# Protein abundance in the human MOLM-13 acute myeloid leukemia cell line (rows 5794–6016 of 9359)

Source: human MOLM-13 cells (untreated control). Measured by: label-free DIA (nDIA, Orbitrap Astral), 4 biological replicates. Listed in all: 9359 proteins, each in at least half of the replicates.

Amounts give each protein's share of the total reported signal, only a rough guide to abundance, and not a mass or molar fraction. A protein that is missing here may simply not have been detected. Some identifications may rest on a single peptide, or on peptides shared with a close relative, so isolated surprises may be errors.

| Symbol | Protein id | Protein | Amount (ppm) | Seen in |
| --- | --- | --- | --- | --- |
| TADA1 | Q96BN2 | Transcriptional adapter 1 | 12 | 4/4 |
| SDHAF3 | Q9NRP4 | Succinate dehydrogenase assembly factor 3, mitochondrial | 12 | 4/4 |
| KIF1B | O60333 | Kinesin-like protein KIF1B | 12 | 4/4 |
| UBXN8 | O00124 | UBX domain-containing protein 8 | 12 | 4/4 |
| GPR108 | Q9NPR9 | Protein GPR108 | 12 | 4/4 |
| ATF2 | P15336 | Cyclic AMP-dependent transcription factor ATF-2 | 12 | 4/4 |
| RALGAPA2 | Q2PPJ7 | Ral GTPase-activating protein subunit alpha-2 | 12 | 4/4 |
| CEP76 | Q8TAP6 | Centrosomal protein of 76 kDa | 12 | 4/4 |
| DNAJA4 | Q8WW22 | DnaJ homolog subfamily A member 4 | 12 | 4/4 |
| KRT13 | P13646 | Keratin, type I cytoskeletal 13 | 12 | 3/4 |
| WDR45 | Q9Y484 | WD repeat domain phosphoinositide-interacting protein 4 | 12 | 4/4 |
| MIEF1 | Q9NQG6 | Mitochondrial dynamics protein MIEF1 | 12 | 4/4 |
| QPRT | Q15274 | Nicotinate-nucleotide pyrophosphorylase [carboxylating] | 12 | 4/4 |
| CD38 | P28907 | ADP-ribosyl cyclase/cyclic ADP-ribose hydrolase 1 | 12 | 4/4 |
| PRND | Q9UKY0 | Prion-like protein doppel | 12 | 4/4 |
| PANK2 | Q9BZ23 | Pantothenate kinase 2, mitochondrial | 12 | 4/4 |
| RASSF5 | Q8WWW0 | Ras association domain-containing protein 5 | 12 | 4/4 |
| DFFB | O76075 | DNA fragmentation factor subunit beta | 12 | 4/4 |
| ALS2 | Q96Q42 | Alsin | 12 | 4/4 |
| BECN1 | Q14457 | Beclin-1 | 12 | 4/4 |
| CNEP1R1 | Q8N9A8 | Nuclear envelope phosphatase-regulatory subunit 1 | 12 | 4/4 |
| MICOS10 | Q5TGZ0 | MICOS complex subunit MIC10 | 12 | 4/4 |
| SFT2D3 | Q587I9 | Vesicle transport protein SFT2C | 12 | 4/4 |
| NBEAL1 | Q6ZS30 | Neurobeachin-like protein 1 | 12 | 4/4 |
| NAB2 | Q15742 | NGFI-A-binding protein 2 | 12 | 4/4 |
| LYRM2 | Q9NU23 | LYR motif-containing protein 2 | 12 | 4/4 |
| TOR2A | Q5JU69 | Torsin-2A | 12 | 4/4 |
| NUDT7 | P0C024 | Peroxisomal coenzyme A diphosphatase NUDT7 | 12 | 4/4 |
| DPP8 | Q6V1X1 | Dipeptidyl peptidase 8 | 12 | 4/4 |
| FBXW9 | Q5XUX1 | F-box/WD repeat-containing protein 9 | 12 | 4/4 |
| SHARPIN | Q9H0F6 | Sharpin | 12 | 4/4 |
| TRIM14 | Q14142 | Tripartite motif-containing protein 14 | 12 | 4/4 |
| SEPSECS | Q9HD40 | O-phosphoseryl-tRNA(Sec) selenium transferase | 12 | 4/4 |
| TRIM32 | Q13049 | E3 ubiquitin-protein ligase TRIM32 | 12 | 4/4 |
| NRBF2 | Q96F24 | Nuclear receptor-binding factor 2 | 12 | 4/4 |
| KLHL11 | Q9NVR0 | Kelch-like protein 11 | 12 | 4/4 |
| TSPYL1 | Q9H0U9 | Testis-specific Y-encoded-like protein 1 | 12 | 4/4 |
| RTTN | Q86VV8 | Rotatin | 12 | 4/4 |
| LETMD1 | Q6P1Q0 | LETM1 domain-containing protein 1 | 12 | 4/4 |
| AHR | P35869 | Aryl hydrocarbon receptor | 12 | 4/4 |
| OMA1 | Q96E52 | Metalloendopeptidase OMA1, mitochondrial | 12 | 4/4 |
| KHDC4 | Q7Z7F0 | KH homology domain-containing protein 4 | 12 | 4/4 |
| SLC43A1 | O75387 | Large neutral amino acids transporter small subunit 3 | 12 | 4/4 |
| FAM118B | Q9BPY3 | Protein FAM118B | 12 | 4/4 |
| TTC7A | Q9ULT0 | Tetratricopeptide repeat protein 7A | 12 | 4/4 |
| DTNA | Q9Y4J8 | Dystrobrevin alpha | 12 | 4/4 |
| EIF4ENIF1 | Q9NRA8 | Eukaryotic translation initiation factor 4E transporter | 12 | 4/4 |
| CTSK | P43235 | Cathepsin K | 12 | 4/4 |
| ALKBH4 | Q9NXW9 | Alpha-ketoglutarate-dependent dioxygenase alkB homolog 4 | 12 | 4/4 |
| ZNF668 | Q96K58 | Zinc finger protein 668 | 12 | 4/4 |
| CCM2 | Q9BSQ5 | Cerebral cavernous malformations 2 protein | 12 | 4/4 |
| SEPTIN5 | Q99719 | Septin-5 | 12 | 4/4 |
| ERCC6 | Q03468 | DNA excision repair protein ERCC-6 | 12 | 4/4 |
| BORCS6 | Q96GS4 | BLOC-1-related complex subunit 6 | 12 | 4/4 |
| ERCC1 | P07992 | DNA excision repair protein ERCC-1 | 12 | 4/4 |
| NAP1L5 | Q96NT1 | Nucleosome assembly protein 1-like 5 | 12 | 4/4 |
| LLGL1 | Q15334 | Lethal(2) giant larvae protein homolog 1 | 12 | 4/4 |
| ANAPC16 | Q96DE5 | Anaphase-promoting complex subunit 16 | 12 | 4/4 |
| HEATR6 | Q6AI08 | HEAT repeat-containing protein 6 | 12 | 4/4 |
| TBC1D10C | Q8IV04 | Carabin | 12 | 4/4 |
| SNX30 | Q5VWJ9 | Sorting nexin-30 | 12 | 4/4 |
| CWF19L2 | Q2TBE0 | CWF19-like protein 2 | 12 | 4/4 |
| FAM111A | Q96PZ2 | Serine protease FAM111A | 12 | 4/4 |
| TNFRSF10A | O00220 | Tumor necrosis factor receptor superfamily member 10A | 12 | 4/4 |
| USP40 | Q9NVE5 | Ubiquitin carboxyl-terminal hydrolase 40 | 12 | 4/4 |
| FGFR1OP2 | Q9NVK5 | FGFR1 oncogene partner 2 | 12 | 4/4 |
| PGPEP1 | Q9NXJ5 | Pyroglutamyl-peptidase 1 | 12 | 4/4 |
| ECE1 | P42892 | Endothelin-converting enzyme 1 | 12 | 4/4 |
| PHACTR4 | Q8IZ21 | Phosphatase and actin regulator 4 | 12 | 4/4 |
| PSD4 | Q8NDX1 | PH and SEC7 domain-containing protein 4 | 12 | 4/4 |
| CCDC117 | Q8IWD4 | Coiled-coil domain-containing protein 117 | 12 | 4/4 |
| PDSS1 | Q5T2R2 | All trans-polyprenyl-diphosphate synthase PDSS1 | 12 | 4/4 |
| IFI30 | P13284 | Gamma-interferon-inducible lysosomal thiol reductase | 12 | 4/4 |
| ESRRB | O95718 | Steroid hormone receptor ERR2 | 12 | 4/4 |
| FAM78A | Q5JUQ0 | Protein FAM78A | 12 | 4/4 |
| MEAK7 | Q6P9B6 | MTOR-associated protein MEAK7 | 12 | 4/4 |
| BCL7A | Q4VC05 | B-cell CLL/lymphoma 7 protein family member A | 12 | 4/4 |
| RCCD1 | A6NED2 | RCC1 domain-containing protein 1 | 12 | 4/4 |
| CMTR2 | Q8IYT2 | Cap-specific mRNA (nucleoside-2'-O-)-methyltransferase 2 | 12 | 4/4 |
| NOTCH1 | P46531 | Neurogenic locus notch homolog protein 1 | 12 | 4/4 |
| RMI2 | Q96E14 | RecQ-mediated genome instability protein 2 | 12 | 4/4 |
| RLIG1 | Q8N999 | RNA ligase 1 | 12 | 4/4 |
| C1orf174 | Q8IYL3 | UPF0688 protein C1orf174 | 12 | 4/4 |
| AMPD3 | Q01432 | AMP deaminase 3 | 12 | 4/4 |
| STEAP1 | Q9UHE8 | STEAP1 protein | 12 | 4/4 |
| NFRKB | Q6P4R8 | Nuclear factor related to kappa-B-binding protein | 12 | 4/4 |
| TRAPPC10 | P48553 | Trafficking protein particle complex subunit 10 | 12 | 4/4 |
| MYB | P10242 | Transcriptional activator Myb | 12 | 4/4 |
| MRS2 | Q9HD23 | Magnesium transporter MRS2 homolog, mitochondrial | 12 | 4/4 |
| TBC1D2 | Q9BYX2 | TBC1 domain family member 2A | 12 | 4/4 |
| PAN3 | Q58A45 | PAN2-PAN3 deadenylation complex subunit PAN3 | 12 | 4/4 |
| DTWD2 | Q8NBA8 | tRNA-uridine aminocarboxypropyltransferase 2 | 12 | 4/4 |
| ARMC5 | Q96C12 | Armadillo repeat-containing protein 5 | 12 | 4/4 |
| CTDSP1 | Q9GZU7 | Carboxy-terminal domain RNA polymerase II polypeptide A small phosphatase 1 | 12 | 4/4 |
| MLC1 | Q15049 | Membrane protein MLC1 | 12 | 4/4 |
| E2F6 | O75461 | Transcription factor E2F6 | 12 | 4/4 |
| CPNE8 | Q86YQ8 | Copine-8 | 12 | 4/4 |
| ATP11C | Q8NB49 | Phospholipid-transporting ATPase IG | 12 | 4/4 |
| TNRC6B | Q9UPQ9 | Trinucleotide repeat-containing gene 6B protein | 12 | 4/4 |
| MARF1 | Q9Y4F3 | Meiosis regulator and mRNA stability factor 1 | 11 | 4/4 |
| ACACB | O00763 | Acetyl-CoA carboxylase 2 | 11 | 4/4 |
| SAMD4B | Q5PRF9 | Protein Smaug homolog 2 | 11 | 4/4 |
| BTBD2 | Q9BX70 | BTB/POZ domain-containing protein 2 | 11 | 4/4 |
| PIGO | Q8TEQ8 | GPI ethanolamine phosphate transferase 3, catalytic subunit | 11 | 4/4 |
| PMM1 | Q92871 | Phosphomannomutase 1 | 11 | 4/4 |
| RNF113A | O15541 | E3 ubiquitin-protein ligase RNF113A | 11 | 4/4 |
| EPB41L5 | Q9HCM4 | Band 4.1-like protein 5 | 11 | 4/4 |
| TAX1BP1 | Q86VP1 | Tax1-binding protein 1 | 11 | 4/4 |
| POLR3H | Q9Y535 | DNA-directed RNA polymerase III subunit RPC8 | 11 | 4/4 |
| RNF169 | Q8NCN4 | E3 ubiquitin-protein ligase RNF169 | 11 | 4/4 |
| MTMR10 | Q9NXD2 | Myotubularin-related protein 10 | 11 | 4/4 |
| FIRRM | Q9NSG2 | FIGNL1-interacting regulator of recombination and mitosis | 11 | 4/4 |
| TAOK2 | Q9UL54 | Serine/threonine-protein kinase TAO2 | 11 | 4/4 |
| NME6 | O75414 | Nucleoside diphosphate kinase 6 | 11 | 4/4 |
| MED6 | O75586 | Mediator of RNA polymerase II transcription subunit 6 | 11 | 4/4 |
| CDAN1 | Q8IWY9 | Codanin-1 | 11 | 4/4 |
| BMP8B | P34820 | Bone morphogenetic protein 8B | 11 | 4/4 |
| TUBAL3 | A6NHL2 | Tubulin alpha chain-like 3 | 11 | 4/4 |
| TRPT1 | Q86TN4 | tRNA 2'-phosphotransferase 1 | 11 | 4/4 |
| ALKBH6 | Q3KRA9 | Probable RNA/DNA demethylase ALKBH6 | 11 | 4/4 |
| SYNJ2BP | P57105 | Synaptojanin-2-binding protein | 11 | 4/4 |
| HOMER1 | Q86YM7 | Homer protein homolog 1 | 11 | 4/4 |
| NUS1 | Q96E22 | Dehydrodolichyl diphosphate synthase complex subunit NUS1 | 11 | 4/4 |
| ZFC3H1 | O60293 | Zinc finger C3H1 domain-containing protein | 11 | 4/4 |
| NTHL1 | P78549 | Endonuclease III-like protein 1 | 11 | 4/4 |
| ADPRHL1 | Q8NDY3 | Inactive ADP-ribosyltransferase ARH2 | 11 | 4/4 |
| PKMYT1 | Q99640 | Membrane-associated tyrosine- and threonine-specific cdc2-inhibitory kinase | 11 | 4/4 |
| TEC | P42680 | Tyrosine-protein kinase Tec | 11 | 4/4 |
| CABIN1 | Q9Y6J0 | Calcineurin-binding protein cabin-1 | 11 | 4/4 |
| RAPGEF2 | Q9Y4G8 | Rap guanine nucleotide exchange factor 2 | 11 | 4/4 |
| MTSS2 | Q765P7 | Protein MTSS 2 | 11 | 4/4 |
| ZNF813 | Q6ZN06 | Zinc finger protein 813 | 11 | 4/4 |
| CKS2 | P33552 | Cyclin-dependent kinases regulatory subunit 2 | 11 | 4/4 |
| BTBD9 | Q96Q07 | BTB/POZ domain-containing protein 9 | 11 | 4/4 |
| RIGI | O95786 | Antiviral innate immune response receptor RIG-I | 11 | 4/4 |
| NOL12 | Q9UGY1 | Nucleolar protein 12 | 11 | 4/4 |
| BRF1 | Q92994 | Transcription factor IIIB 90 kDa subunit | 11 | 4/4 |
| GCAT | O75600 | 2-amino-3-ketobutyrate coenzyme A ligase, mitochondrial | 11 | 4/4 |
| UQCC4 | Q4G0I0 | Ubiquinol-cytochrome c reductase complex assembly factor 4 | 11 | 4/4 |
| PIBF1 | Q8WXW3 | Progesterone-induced-blocking factor 1 | 11 | 4/4 |
| PDE3B | Q13370 | cGMP-inhibited 3',5'-cyclic phosphodiesterase 3B | 11 | 4/4 |
| PLEK | P08567 | Pleckstrin | 11 | 4/4 |
| RMI1 | Q9H9A7 | RecQ-mediated genome instability protein 1 | 11 | 4/4 |
| MAN2B2 | Q9Y2E5 | Epididymis-specific alpha-mannosidase | 11 | 4/4 |
| SENP6 | Q9GZR1 | Sentrin-specific protease 6 | 11 | 4/4 |
| FOXP1 | Q9H334 | Forkhead box protein P1 | 11 | 4/4 |
| EPB41L2 | O43491 | Band 4.1-like protein 2 | 11 | 4/4 |
| C3orf38 | Q5JPI3 | Uncharacterized protein C3orf38 | 11 | 4/4 |
| MYO5A | Q9Y4I1 | Unconventional myosin-Va | 11 | 4/4 |
| ASXL2 | Q76L83 | Putative Polycomb group protein ASXL2 | 11 | 4/4 |
| CIAO3 | Q9H6Q4 | Cytosolic iron-sulfur assembly component 3 | 11 | 4/4 |
| SLC26A2 | P50443 | Sulfate transporter | 11 | 4/4 |
| TNFRSF8 | P28908 | Tumor necrosis factor receptor superfamily member 8 | 11 | 4/4 |
| ARHGAP26 | Q9UNA1 | Rho GTPase-activating protein 26 | 11 | 4/4 |
| AGMAT | Q9BSE5 | Guanidino acid hydrolase, mitochondrial | 11 | 4/4 |
| L3MBTL3 | Q96JM7 | Lethal(3)malignant brain tumor-like protein 3 | 11 | 4/4 |
| PFKFB2 | O60825 | 6-phosphofructo-2-kinase/fructose-2,6-bisphosphatase 2 | 11 | 4/4 |
| CD300LF | Q8TDQ1 | CMRF35-like molecule 1 | 11 | 4/4 |
| SELENON | Q9NZV5 | Selenoprotein N | 11 | 4/4 |
| CD70 | P32970 | CD70 antigen | 11 | 4/4 |
| ATP5MC2 | Q06055 | ATP synthase F(0) complex subunit C2, mitochondrial | 11 | 4/4 |
| PNPLA2 | Q96AD5 | Patatin-like phospholipase domain-containing protein 2 | 11 | 4/4 |
| ZHX3 | Q9H4I2 | Zinc fingers and homeoboxes protein 3 | 11 | 4/4 |
| HLA-E | P13747 | HLA class I histocompatibility antigen, alpha chain E | 11 | 4/4 |
| DENND4B | O75064 | DENN domain-containing protein 4B | 11 | 4/4 |
| FAM177A1 | Q8N128 | Protein FAM177A1 | 11 | 4/4 |
| SLC30A9 | Q6PML9 | Proton-coupled zinc antiporter SLC30A9, mitochondrial | 11 | 4/4 |
| B4GALT7 | Q9UBV7 | Beta-1,4-galactosyltransferase 7 | 11 | 4/4 |
| HSP90AB3P | Q58FF7 | Putative heat shock protein HSP 90-beta-3 | 11 | 4/4 |
| SLC30A6 | Q6NXT4 | Zinc transporter 6 | 11 | 4/4 |
| PRPF18 | Q99633 | Pre-mRNA-splicing factor 18 | 11 | 4/4 |
| FBRS | Q9HAH7 | Probable fibrosin-1 | 11 | 4/4 |
| HRAS | P01112 | GTPase HRas | 11 | 4/4 |
| CPNE7 | Q9UBL6 | Copine-7 | 11 | 4/4 |
| FITM2 | Q8N6M3 | Acyl-coenzyme A diphosphatase FITM2 | 11 | 4/4 |
| PDZD8 | Q8NEN9 | PDZ domain-containing protein 8 | 11 | 4/4 |
| GTPBP3 | Q969Y2 | 5-taurinomethyluridine-[tRNA] synthase subunit GTPB3, mitochondrial | 11 | 4/4 |
| OASL | Q15646 | 2'-5'-oligoadenylate synthase-like protein | 11 | 4/4 |
| CKLF | Q9UBR5 | Chemokine-like factor | 11 | 4/4 |
| SYNPO2 | Q9UMS6 | Synaptopodin-2 | 11 | 4/4 |
| USP22 | Q9UPT9 | Ubiquitin carboxyl-terminal hydrolase 22 | 11 | 4/4 |
| AMZ2 | Q86W34 | Archaemetzincin-2 | 11 | 4/4 |
| SNX11 | Q9Y5W9 | Sorting nexin-11 | 11 | 4/4 |
| GTPBP8 | Q8N3Z3 | GTP-binding protein 8 | 11 | 4/4 |
| CENPX | A8MT69 | Centromere protein X | 11 | 4/4 |
| PIAS4 | Q8N2W9 | E3 SUMO-protein ligase PIAS4 | 11 | 4/4 |
| GRB10 | Q13322 | Growth factor receptor-bound protein 10 | 11 | 4/4 |
| FILIP1L | Q4L180 | Filamin A-interacting protein 1-like | 11 | 4/4 |
| ABHD17B | Q5VST6 | Alpha/beta hydrolase domain-containing protein 17B | 11 | 4/4 |
| PAN2 | Q504Q3 | PAN2-PAN3 deadenylation complex catalytic subunit PAN2 | 11 | 4/4 |
| RPUSD3 | Q6P087 | Mitochondrial mRNA pseudouridine synthase RPUSD3 | 11 | 4/4 |
| ATG4A | Q8WYN0 | Cysteine protease ATG4A | 11 | 4/4 |
| DCP1B | Q8IZD4 | mRNA-decapping enzyme 1B | 11 | 4/4 |
| TAPBPL | Q9BX59 | Tapasin-related protein | 11 | 4/4 |
| DNAJC16 | Q9Y2G8 | DnaJ homolog subfamily C member 16 | 11 | 4/4 |
| AP4M1 | O00189 | AP-4 complex subunit mu-1 | 11 | 4/4 |
| NCBP2AS2 | Q69YL0 | Protein NCBP2AS2 | 11 | 4/4 |
| CLIC5 | Q9NZA1 | Chloride intracellular channel protein 5 | 11 | 4/4 |
| TM7SF3 | Q9NS93 | Transmembrane 7 superfamily member 3 | 11 | 4/4 |
| BRWD1 | Q9NSI6 | Bromodomain and WD repeat-containing protein 1 | 11 | 4/4 |
| TBC1D20 | Q96BZ9 | TBC1 domain family member 20 | 11 | 4/4 |
| EFCAB14 | O75071 | EF-hand calcium-binding domain-containing protein 14 | 11 | 4/4 |
| FBXO45 | P0C2W1 | F-box/SPRY domain-containing protein 1 | 11 | 4/4 |
| HNF1A | P20823 | Hepatocyte nuclear factor 1-alpha | 11 | 4/4 |
| IFT122 | Q9HBG6 | Intraflagellar transport protein 122 homolog | 11 | 4/4 |
| BMP2K | Q9NSY1 | BMP-2-inducible protein kinase | 11 | 4/4 |
| CCDC91 | Q7Z6B0 | Coiled-coil domain-containing protein 91 | 11 | 4/4 |
| SIRPB1 | O00241 | Signal-regulatory protein beta-1 | 11 | 4/4 |
| SMIM8 | Q96KF7 | Small integral membrane protein 8 | 11 | 4/4 |
| AHCYL2 | Q96HN2 | Adenosylhomocysteinase 3 | 11 | 4/4 |
| TMEM243 | Q9BU79 | Transmembrane protein 243 | 11 | 4/4 |
| DNA2 | P51530 | DNA replication ATP-dependent helicase/nuclease DNA2 | 11 | 4/4 |
| JAK2 | O60674 | Tyrosine-protein kinase JAK2 | 11 | 4/4 |
| NEU2 | Q9Y3R4 | Sialidase-2 | 11 | 4/4 |
| SIGLEC7 | Q9Y286 | Sialic acid-binding Ig-like lectin 7 | 11 | 4/4 |
| TIMM17A | Q99595 | Mitochondrial import inner membrane translocase subunit Tim17-A | 11 | 4/4 |
| MYBPH | Q13203 | Myosin-binding protein H | 11 | 4/4 |
| H2AX | P16104 | Histone H2AX | 11 | 4/4 |
| BLOC1S4 | Q9NUP1 | Biogenesis of lysosome-related organelles complex 1 subunit 4 | 11 | 4/4 |
| OFD1 | O75665 | Centriole and centriolar satellite protein OFD1 | 11 | 4/4 |
| HUS1 | O60921 | Checkpoint protein HUS1 | 11 | 4/4 |
| GALC | P54803 | Galactocerebrosidase | 11 | 4/4 |
| USP28 | Q96RU2 | Ubiquitin carboxyl-terminal hydrolase 28 | 11 | 4/4 |